A8K6V6 – N-acetylglucosamine-6-sulfatase in Homo sapiens

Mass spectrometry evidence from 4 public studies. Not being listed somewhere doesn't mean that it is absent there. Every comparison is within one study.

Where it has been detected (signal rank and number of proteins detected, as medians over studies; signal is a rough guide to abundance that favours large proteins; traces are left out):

- gingival fibroblasts (Homo sapiens with Human alphaherpesvirus 1): #550 of 5200 (1 study)
- T24 cells: #1300 of 5700 (1 study)
- blood platelets: #2200 of 4100 (1 study)

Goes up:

- human induced pluripotent stem cells undergoing hepatogenic differentiation; day 12 of hepatogenic differentiation vs day 0 undifferentiated: 7.9× (n=4)
- human induced pluripotent stem cells undergoing hepatogenic differentiation; day 20 of HC3X differentiation vs day 0 undifferentiated: 6.1× (n=4)